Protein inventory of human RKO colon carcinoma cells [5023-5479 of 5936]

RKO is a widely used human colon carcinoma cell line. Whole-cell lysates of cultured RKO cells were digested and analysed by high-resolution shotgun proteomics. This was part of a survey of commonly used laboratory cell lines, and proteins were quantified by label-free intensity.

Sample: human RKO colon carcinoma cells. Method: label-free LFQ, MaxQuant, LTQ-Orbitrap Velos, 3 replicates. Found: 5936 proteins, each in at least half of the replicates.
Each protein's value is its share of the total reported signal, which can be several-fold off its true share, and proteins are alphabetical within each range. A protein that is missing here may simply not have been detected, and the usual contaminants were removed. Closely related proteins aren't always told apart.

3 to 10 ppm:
Kynurenine/alpha-aminoadipate aminotransferase, mitochondrial (AADAT); ATP-dependent translocase ABCB1 (ABCB1); 1-acylglycerol-3-phosphate O-acyltransferase ABHD5 (ABHD5); Abl interactor 2 (ABI2); Tyrosine-protein kinase ABL1 (ABL1); Acyl-CoA-binding domain-containing protein 6 (ACBD6); Lysosomal acid phosphatase (ACP2); Actin, alpha cardiac muscle 1 (ACTC1/ACTA1); Beta-adducin (ADD2).
Gamma-adducin (ADD3); Cytosolic carboxypeptidase 1 (AGTPBP1); A-kinase anchor protein 11 (AKAP11); A-kinase anchor protein 13 (AKAP13); Amphiphysin (AMPH); Ankyrin repeat and MYND domain-containing protein 2 (ANKMY2); Ankyrin repeat domain-containing protein 11 (ANKRD11); Anillin (ANLN); AP-1 complex subunit gamma-like 2 (AP1G2).
AP-4 complex subunit beta-1 (AP4B1); AP-4 complex subunit epsilon-1 (AP4E1); DCC-interacting protein 13-beta (APPL2); Serine/threonine-protein kinase A-Raf (ARAF); Arginine and glutamate-rich protein 1 (ARGLU1); Rho GTPase-activating protein 45 (ARHGAP45); Rho guanine nucleotide exchange factor 10-like protein (ARHGEF10L); Rho guanine nucleotide exchange factor 17 (ARHGEF17); Rho guanine nucleotide exchange factor 40 (ARHGEF40).
AT-rich interactive domain-containing protein 1A (ARID1A); ADP-ribosylation factor-like protein 6-interacting protein 4 (ARL6IP4); Arylsulfatase B (ARSB); Activating signal cointegrator 1 complex subunit 1 (ASCC1); Histone chaperone ASF1B (ASF1B); Phospholipid-transporting ATPase IC (ATP8B1); Probable phospholipid-transporting ATPase IIB (ATP9B); Lipid droplet-regulating VLDL assembly factor AUP1 (AUP1); cDNA FLJ59570, highly similar to Protein farnesyltransferase subunit beta (EC 2.5.1.58) (B4DL54).
Tetratricopeptide repeat protein 38 (B4DUE0); Beta-1,4-galactosyltransferase 1 (B4GALT1); Beta-1,4-glucuronyltransferase 1 (B4GAT1); Bcl2-associated agonist of cell death (BAD); Breast cancer anti-estrogen resistance protein 1 (BCAR1); BCAS3 microtubule associated cell migration factor (BCAS3); Bisphosphoglycerate mutase (BPGM); Bromodomain-containing protein 1 (BRD1); Bromodomain-containing protein 8 (BRD8).
Breast cancer metastasis-suppressor 1-like protein (BRMS1L); Bromodomain and WD repeat-containing protein 1 (BRWD1); BUD13 homolog (BUD13); Leydig cell tumor 10 kDa protein homolog (C19orf53); Uncharacterized protein C1orf167 (C1orf167); Protein C3orf33 (C3orf33); C9JDZ1; Carbonic anhydrase-related protein (CA8); Voltage-dependent calcium channel subunit alpha-2/delta-1 (CACNA2D1).
Protein CASC3 (CASC3); Caskin-2 (CASKIN2); Caspase-10 (CASP10); Coiled-coil domain-containing protein 134 (CCDC134); Coiled-coil domain-containing protein 43 (CCDC43); Protein Daple (CCDC88C); Coiled-coil domain-containing protein 97 (CCDC97); Coiled-coil domain-containing protein 9B (CCDC9B); Anaphase-promoting complex subunit CDC26 (CDC26).
Ubiquitin-conjugating enzyme E2 R1 (CDC34); Sororin (CDCA5); Cell division cycle-associated 7-like protein (CDCA7L); Borealin (CDCA8); CDP-diacylglycerol--inositol 3-phosphatidyltransferase (CDIPT); Mitochondrial tRNA methylthiotransferase CDK5RAP1 (CDK5RAP1); Major centromere autoantigen B (CENPB); Centromere-associated protein E (CENPE); Centromere protein I (CENPI).
Centrosomal protein of 170 kDa protein B (CEP170B); Choline/ethanolaminephosphotransferase 1 (CEPT1); Cingulin (CGN); Chromatin assembly factor 1 subunit B (CHAF1B); Chromodomain-helicase-DNA-binding protein 6 (CHD6); Serine/threonine-protein kinase Chk1 (CHEK1); Charged multivesicular body protein 1a (CHMP1A); Charged multivesicular body protein 1b (CHMP1B); Charged multivesicular body protein 2a (CHMP2A).
Cytosolic iron-sulfur assembly component 3 (CIAO3); H(+)/Cl(-) exchange transporter 6 (CLCN6); Claspin (CLSPN); Clusterin (CLU); Collagen alpha-1(I) chain (COL1A1); Procollagen galactosyltransferase 2 (COLGALT2); Ubiquinone biosynthesis monooxygenase COQ6, mitochondrial (COQ6); Coronin-2A (CORO2A); Copine-8 (CPNE8).
CREB-binding protein (CREBBP); Peroxisomal carnitine O-octanoyltransferase (CROT); Cryptochrome-1 (CRY1); CBP80/20-dependent translation initiation factor (CTIF); D-2-hydroxyglutarate dehydrogenase, mitochondrial (D2HGDH); Disheveled-associated activator of morphogenesis 1 (DAAM1); m7GpppN-mRNA hydrolase (DCP2); DCN1-like protein 3 (DCUN1D3); DET1- and DDB1-associated protein 1 (DDA1).
Probable ATP-dependent RNA helicase DDX60-like (DDX60L); Peroxisomal 2,4-dienoyl-CoA reductase [(3E)-enoyl-CoA-producing] (DECR2); Sphingolipid delta(4)-desaturase DES1 (DEGS1); DENN domain-containing protein 11 (DENND11); DENN domain-containing protein 1A (DENND1A); Microprocessor complex subunit DGCR8 (DGCR8); Diacylglycerol kinase zeta (DGKZ); D-glutamate cyclase, mitochondrial (DGLUCY); Protein diaphanous homolog 3 (DIAPH3).
ATP synthase subunit s, mitochondrial (DMAC2L); DmX-like protein 2 (DMXL2); DnaJ homolog subfamily B member 14 (DNAJB14); Deoxynucleotidyltransferase terminal-interacting protein 1 (DNTTIP1); Dedicator of cytokinesis protein 9 (DOCK9); Docking protein 1 (DOK1); Protein DOP1B (DOP1B); Diphthine--ammonia ligase (DPH6); Diphthine methyltransferase (DPH7).
Ribonuclease 3 (DROSHA); Cytoplasmic dynein 2 heavy chain 1 (DYNC2H1); Erythroid differentiation-related factor 1 (EDRF1); ELAV-like protein 2 (ELAVL2/ELAVL4); BRCA2-interacting transcriptional repressor EMSY (EMSY); Protein enabled homolog (ENAH); Ephrin type-B receptor 4 (EPHB4); Bifunctional epoxide hydrolase 2 (EPHX2); Epidermal growth factor receptor kinase substrate 8 (EPS8).
Endoplasmic reticulum metallopeptidase 1 (ERMP1); ERO1-like protein beta (ERO1B); N-acetyltransferase ESCO2 (ESCO2); Steroid hormone receptor ERR1 (ESRRA); Junctional adhesion molecule A (F11R); Protein FAM177A1 (FAM177A1); Protein FAM234A (FAM234A); FERM, ARHGEF and pleckstrin domain-containing protein 1 (FARP1); FERM, ARHGEF and pleckstrin domain-containing protein 2 (FARP2).
F-box/LRR-repeat protein 12 (FBXL12); L-fucose kinase (FCSK); Acyl-coenzyme A diphosphatase FITM2 (FITM2); Peptidyl-prolyl cis-trans isomerase FKBP7 (FKBP7); Ribitol-5-phosphate transferase FKTN (FKTN); Formin-like protein 1 (FMNL1); Forkhead box protein O3 (FOXO3); Forkhead box protein P1 (FOXP1); Protein furry homolog-like (FRYL).
FSD1-like protein (FSD1L); Alpha-(1,6)-fucosyltransferase (FUT8); Tyrosine-protein kinase Fyn (FYN); Frizzled-6 (FZD6); Polypeptide N-acetylgalactosaminyltransferase 1 (GALNT1); Non-lysosomal glucosylceramidase (GBA2); GTP cyclohydrolase 1 feedback regulatory protein (GCHFR); Growth hormone-inducible transmembrane protein (GHITM); Glucose-induced degradation protein 4 homolog (GID4).
Ganglioside GM2 activator (GM2A); Guanine nucleotide-binding protein subunit alpha-12 (GNA12); GPI-anchor transamidase component GPAA1 (GPAA1); Glycerol-3-phosphate dehydrogenase [NAD(+)], cytoplasmic (GPD1); GPN-loop GTPase 2 (GPN2); GPN-loop GTPase 3 (GPN3); Protein GPR107 (GPR107); Phospholipid hydroperoxide glutathione peroxidase GPX4 (GPX4); Growth factor receptor-bound protein 10 (GRB10).
GrpE protein homolog 2, mitochondrial (GRPEL2); Genetic suppressor element 1 (GSE1); GDH/6PGL endoplasmic bifunctional protein (H6PD); Host cell factor 2 (HCFC2); Probable E3 ubiquitin-protein ligase HECTD4 (HECTD4); E3 ISG15--protein ligase HERC5 (HERC5); HLA class I histocompatibility antigen, C alpha chain (HLA-C); Protein Hook homolog 1 (HOOK1); BLOC-2 complex member HPS3 (HPS3).
Hydrocephalus-inducing protein homolog (HYDIN); Intraflagellar transport protein 70A (IFT70A/IFT70B); Inner centromere protein (INCENP); INO80 complex subunit B (INO80B); INO80 complex subunit C (INO80C); Inositol polyphosphate 4-phosphatase type II (INPP4B); Inositol polyphosphate-5-phosphatase A (INPP5A); Type II inositol 1,4,5-trisphosphate 5-phosphatase (INPP5B); Iron-sulfur cluster assembly enzyme ISCU (ISCU).
Interferon-stimulated gene 20 kDa protein (ISG20); T-cell immunomodulatory protein (ITFG1); Inositol-trisphosphate 3-kinase A (ITPKA); Protein Jade-3 (JADE3); Tyrosine-protein kinase JAK1 (JAK1); Kalirin (KALRN); Kelch repeat and BTB domain-containing protein 11 (KBTBD11); Kelch repeat and BTB domain-containing protein 6 (KBTBD6); BTB/POZ domain-containing adapter for CUL3-mediated RhoA degradation protein 3 (KCTD10).
BTB/POZ domain-containing protein KCTD18 (KCTD18); BTB/POZ domain-containing protein KCTD3 (KCTD3); KH domain-containing, RNA-binding, signal transduction-associated protein 3 (KHDRBS3); Ketohexokinase (KHK); Sickle tail protein homolog (KIAA1217); Uncharacterized protein KIAA1671 (KIAA1671); Kinesin-like protein KIF14 (KIF14); Kinesin heavy chain isoform 5C (KIF5C); Kelch domain-containing protein 10 (KLHDC10).
GTPase KRas (KRAS); La-related protein 1B (LARP1B); Lipid droplet-associated hydrolase (LDAH); Legumain (LGMN); LLGL scribble cell polarity complex component 2 (LLGL2); Lysophosphatidylcholine acyltransferase 2 (LPCAT2); Low-density lipoprotein receptor-related protein 8 (LRP8); Leucine-rich repeat-containing protein 41 (LRRC41); U6 snRNA-associated Sm-like protein LSm3 (LSM3).
Melanoma-associated antigen C1 (MAGEC1); Beta-mannosidase (MANBA); Mitogen-activated protein kinase kinase kinase kinase 3 (MAP4K3); MAP7 domain-containing protein 3 (MAP7D3); Target of rapamycin complex 2 subunit MAPKAP1 (MAPKAP1); Myristoylated alanine-rich C-kinase substrate (MARCKS); MARCKS-related protein (MARCKSL1); Microtubule-associated serine/threonine-protein kinase 4 (MAST4); cDNA FLJ55163, highly similar to Myoglobin (MB).
Nucleotidyltransferase MB21D2 (MB21D2); Methyl-CpG-binding domain protein 1 (MBD1); Methyl-CpG-binding domain protein 4 (MBD4); Microspherule protein 1 (MCRS1); Mediator of RNA polymerase II transcription subunit 21 (MED21); Melanotransferrin (MELTF); Alpha-1,3-mannosyl-glycoprotein 2-beta-N-acetylglucosaminyltransferase (MGAT1); Alpha-1,6-mannosylglycoprotein 6-beta-N-acetylglucosaminyltransferase A (MGAT5); Microsomal glutathione S-transferase 2 (MGST2).
E3 ubiquitin-protein ligase MIB1 (MIB1); Calcium uptake protein 1, mitochondrial (MICU1); Mesoderm induction early response protein 1 (MIER1); Mitoguardin 1 (MIGA1); MAP kinase-interacting serine/threonine-protein kinase 1 (MKNK1); Mixed lineage kinase domain-like protein (MLKL); Target of rapamycin complex subunit LST8 (MLST8); Protein MMS22-like (MMS22L); Molybdopterin synthase catalytic subunit (MOCS2).
Large ribosomal subunit protein uL18m (MRPL18); Large ribosomal subunit protein bL27m (MRPL27); Small ribosomal subunit protein bS18m (MRPS18C); Small ribosomal subunit protein mS26 (MRPS26); DNA mismatch repair protein Msh3 (MSH3); Mitochondrial amidoxime reducing component 2 (MTARC2); Transcription termination factor 4, mitochondrial (MTERF4); Mitochondrial fission regulator 1 (MTFR1); Mitochondrial ribosome-associated GTPase 2 (MTG2).
Myotubularin-related protein 9 (MTMR9); Multivesicular body subunit 12A (MVB12A); Myelin expression factor 2 (MYEF2); Unconventional myosin-XVB (MYO15B); Unconventional myosin-XIX (MYO19); NEDD4-binding protein 2 (N4BP2); N-alpha-acetyltransferase 40 (NAA40); N-alpha-acetyltransferase 80 (NAA80); Neural cell adhesion molecule 1 (NCAM1).
Nuclear receptor corepressor 1 (NCOR1); Nuclear receptor corepressor 2 (NCOR2); Kinetochore protein NDC80 homolog (NDC80); NADH dehydrogenase [ubiquinone] 1 beta subcomplex subunit 5, mitochondrial (NDUFB5); Endonuclease 8-like 2 (NEIL2); Neogenin (NEO1); Sialidase-1 (NEU1); Neurofibromin (NF1); Nuclear factor related to kappa-B-binding protein (NFRKB).
Transcriptional repressor NF-X1 (NFX1); Non-homologous end-joining factor 1 (NHEJ1); NF-kappa-B inhibitor-interacting Ras-like protein 2 (NKIRAS2); GATOR1 complex protein NPRL3 (NPRL3); Nuclear receptor subfamily 2 group C member 2 (NR2C2); Glucocorticoid receptor (NR3C1); Nurim (NRM); Histone-lysine N-methyltransferase NSD2 (NSD2); tRNA (cytosine(72)-C(5))-methyltransferase NSUN6 (NSUN6).
NAD-capped RNA hydrolase NUDT12 (NUDT12); Kinetochore protein Nuf2 (NUF2); Nucleolar and spindle-associated protein 1 (NUSAP1); Oxysterol-binding protein-related protein 10 (OSBPL10); Oxysterol-binding protein-related protein 5 (OSBPL5); OTU domain-containing protein 5 (OTUD5); Proteasomal ATPase-associated factor 1 (PAAF1); Serine/threonine-protein kinase PAK 1 (PAK1); Pantothenate kinase 3 (PANK3).
PAS domain-containing serine/threonine-protein kinase (PASK); Pre-B-cell leukemia transcription factor 1 (PBX1); Propionyl-CoA carboxylase alpha chain, mitochondrial (PCCA); Pericentrin (PCNT); Phosducin-like protein (PDCL); Myomegalin (PDE4DIP); Peroxisomal membrane protein PEX16 (PEX16); Pleckstrin homology-like domain family B member 1 (PHLDB1); PHD and RING finger domain-containing protein 1 (PHRF1).
E3 SUMO-protein ligase PIAS1 (PIAS1); E3 SUMO-protein ligase PIAS4 (PIAS4); GPI ethanolamine phosphate transferase 3, catalytic subunit (PIGO); Plakophilin-2 (PKP2); Plakophilin-3 (PKP3); Lysosomal phospholipase A and acyltransferase (PLA2G15); 1-phosphatidylinositol 4,5-bisphosphate phosphodiesterase delta-1 (PLCD1); Pleckstrin homology domain-containing family A member 1 (PLEKHA1); Proteolipid protein 2 (PLP2).
Phospholipid phosphatase 1 (PLPP1); Plexin-A1 (PLXNA1); Phosphomannomutase 1 (PMM1); DNA polymerase delta subunit 3 (POLD3); DNA-directed RNA polymerase III subunit RPC6 (POLR3F); DNA-directed RNA polymerase III subunit RPC7 (POLR3G); Protein O-linked-mannose beta-1,2-N-acetylglucosaminyltransferase 1 (POMGNT1); Peptidyl-prolyl cis-trans isomerase C (PPIC); RelA-associated inhibitor (PPP1R13L).
Protein phosphatase 1 regulatory subunit 35 (PPP1R35); Lysosomal thioesterase PPT2 (PPT2); Proline-rich protein PRCC (PRCC); Protein kinase C epsilon type (PRKCE); PH and SEC7 domain-containing protein 3 (PSD3); Receptor-type tyrosine-protein phosphatase alpha (PTPRA); Receptor-type tyrosine-protein phosphatase gamma (PTPRG); Receptor-type tyrosine-protein phosphatase kappa (PTPRK); Pseudouridylate synthase PUS7L (PUS7L).
KH domain-containing RNA-binding protein QKI (QKI); Rab11 family-interacting protein 1 (RAB11FIP1); Ras-related protein Rab-2B (RAB2B); Ras-related protein Rab-33B (RAB33B); Ras-related protein Rab-8B (RAB8B); Rab-like protein 2A (RABL2A/RABL2B); Rab-like protein 3 (RABL3); Ras-specific guanine nucleotide-releasing factor RalGPS2 (RALGPS2); Rap guanine nucleotide exchange factor 2 (RAPGEF2).
RanBP-type and C3HC4-type zinc finger-containing protein 1 (RBCK1); RNA-binding motif, single-stranded-interacting protein 2 (RBMS2); CAAX prenyl protease 2 (RCE1); Reticulocalbin-3 (RCN3); REST corepressor 3 (RCOR3); ATP-dependent DNA helicase Q4 (RECQL4); ATP-dependent DNA helicase Q5 (RECQL5); Proto-oncogene c-Rel (REL); RanBP2-like and GRIP domain-containing protein 3 (RGPD3).
Antiviral innate immune response receptor RIG-I (RIGI); E3 ubiquitin-protein ligase RNF113A (RNF113A); E3 ubiquitin-protein ligase RNF149 (RNF149); E3 ubiquitin-protein ligase RNF168 (RNF168); E3 ubiquitin-protein ligase RING2 (RNF2); RING-box protein 2 (RNF7); Putative RNA polymerase II subunit B1 CTD phosphatase RPAP2 (RPAP2); Ribosomal protein S6 kinase beta-2 (RPS6KB2); Mitochondrial mRNA pseudouridine synthase RPUSD3 (RPUSD3).
Ras-related protein R-Ras (RRAS); RNA polymerase I-specific transcription initiation factor RRN3 (RRN3); RRP15-like protein (RRP15); RING finger and SPRY domain-containing protein 1 (RSPRY1); RUN and FYVE domain-containing protein 2 (RUFY2); Sterile alpha motif domain-containing protein 9-like (SAMD9L); Histone deacetylase complex subunit SAP30 (SAP30); Sex comb on midleg-like protein 2 (SCML2); Selenoprotein H (SELENOH).
Protein adenylyltransferase SelO, mitochondrial (SELENOO); Sentrin-specific protease 7 (SENP7); Secretion-regulating guanine nucleotide exchange factor (SERGEF); Serine incorporator 3 (SERINC3); Scm-like with four MBT domains protein 1 (SFMBT1); Swi5-dependent recombination DNA repair protein 1 homolog (SFR1); Phosphatidylcholine:ceramide cholinephosphotransferase 1 (SGMS1); Sphingosine-1-phosphate phosphatase 1 (SGPP1); SH2 domain-containing protein 4A (SH2D4A).
SH3KBP1-binding protein 1 (SHKBP1); Sedoheptulokinase (SHPK); E3 ubiquitin-protein ligase SHPRH (SHPRH); Protein SHQ1 homolog (SHQ1); Sialate O-acetylesterase (SIAE); Serine/threonine-protein kinase SIK3 (SIK3); Spindle and kinetochore-associated protein 2 (SKA2); Solute carrier family 12 member 7 (SLC12A7); Monocarboxylate transporter 4 (SLC16A3).
Mitochondrial 2-oxodicarboxylate carrier (SLC25A21); Solute carrier family 25 member 36 (SLC25A36); Solute carrier family 2, facilitated glucose transporter member 3 (SLC2A3/SLC2A14); Proton-coupled zinc antiporter SLC30A5 (SLC30A5); Sodium- and chloride-dependent creatine transporter 1 (SLC6A8); Sodium- and chloride-dependent glycine transporter 1 (SLC6A9); Sodium/hydrogen exchanger 7 (SLC9A7); Histone-lysine N-methyltransferase SMYD3 (SMYD3); Protein-lysine N-methyltransferase SMYD4 (SMYD4).
snRNA-activating protein complex subunit 1 (SNAPC1); Vacuolar-sorting protein SNF8 (SNF8); SNF-related serine/threonine-protein kinase (SNRK); Beta-2-syntrophin (SNTB2); Sorting nexin-30 (SNX30); Sortilin (SORT1); Nuclear body protein SP140-like protein (SP140L); Sphingosine kinase 2 (SPHK2); Spindlin-2A (SPIN2A/SPIN2B).
Kunitz-type protease inhibitor 1 (SPINT1); SRC kinase signaling inhibitor 1 (SRCIN1); CMP-N-acetylneuraminate-beta-galactosamide-alpha-2,3-sialyltransferase 1 (ST3GAL1); StAR-related lipid transfer protein 13 (STARD13); Metalloreductase STEAP3 (STEAP3); STING ER exit protein (STEEP1); Syntaxin-6 (STX6); Syntaxin-binding protein 5 (STXBP5); Supervillin (SVIL).
Synaptojanin-1 (SYNJ1); E3 ubiquitin-protein ligase synoviolin (SYVN1); Transcriptional adapter 1 (TADA1); Transcriptional adapter 3 (TADA3); Serine/threonine-protein kinase TAO3 (TAOK3); Tax1-binding protein 3 (TAX1BP3); TBC1 domain family member 1 (TBC1D1); TBC1 domain family member 17 (TBC1D17); TBC1 domain family member 2B (TBC1D2B).
Tectonin beta-propeller repeat-containing protein 1 (TECPR1); Calcineurin B homologous protein 3 (TESC); Transforming growth factor beta-2 proprotein (TGFB2); THAP domain-containing protein 11 (THAP11); Transmembrane and coiled-coil domains protein 1 (TMCC1); Transmembrane protein 161B (TMEM161B); Transmembrane protein 186 (TMEM186); Transmembrane protein 50B (TMEM50B); Sigma intracellular receptor 2 (TMEM97).
Thiol S-methyltransferase TMT1B (TMT1B); Thioredoxin-related transmembrane protein 4 (TMX4); DNA topoisomerase 3-alpha (TOP3A); DNA topoisomerase 3-beta-1 (TOP3B); Torsin-2A (TOR2A); TRAF-type zinc finger domain-containing protein 1 (TRAFD1); Tripartite motif-containing protein 5 (TRIM5); TRIO and F-actin-binding protein (TRIOBP); tRNA methyltransferase 10 homolog A (TRMT10A).
tRNA:m(4)X modification enzyme TRM13 homolog (TRMT13); Tetratricopeptide repeat protein 17 (TTC17); Tetratricopeptide repeat protein 7B (TTC7B); Alpha-tocopherol transfer protein-like (TTPAL); Gamma-tubulin complex component 5 (TUBGCP5); Thioredoxin domain-containing protein 9 (TXNDC9); Thymidylate synthase (TYMS); S-adenosyl-L-methionine-dependent tRNA 4-demethylwyosine synthase TYW1 (TYW1/TYW1B); Ubiquitin-ribosomal protein eL40 fusion protein (UBA52).
Ubiquitin-associated and SH3 domain-containing protein B (UBASH3B); Ubiquitin-conjugating enzyme E2 Q1 (UBE2Q1); Protein unc-93 homolog B1 (UNC93B1); Ubiquitin carboxyl-terminal hydrolase 1 (USP1); Ubiquitin carboxyl-terminal hydrolase 3 (USP3); Ubiquitin carboxyl-terminal hydrolase 54 (USP54); UDP-glucuronic acid decarboxylase 1 (UXS1); Vacuolar ATPase assembly protein VMA22 (VMA22); Vesicle transport through interaction with t-SNAREs homolog 1A (VTI1A).
WW domain-containing adapter protein with coiled-coil (WAC); WD repeat domain phosphoinositide-interacting protein 4 (WDR45); WD repeat-containing protein 91 (WDR91); WAS/WASL-interacting protein family member 2 (WIPF2); Protein KIBRA (WWC1); DNA repair protein complementing XP-A cells (XPA); Xyloside xylosyltransferase 1 (XXYLT1); YEATS domain-containing protein 4 (YEATS4); Protein YIPF3 (YIPF3).
Zinc finger C3H1 domain-containing protein (ZFC3H1); E3 ubiquitin-protein ligase ZFP91 (ZFP91); Zinc finger FYVE domain-containing protein 1 (ZFYVE1); Zinc finger protein 106 (ZNF106); Zinc finger protein 593 (ZNF593); Zinc finger protein 800 (ZNF800); Zinc finger HIT domain-containing protein 2 (ZNHIT2).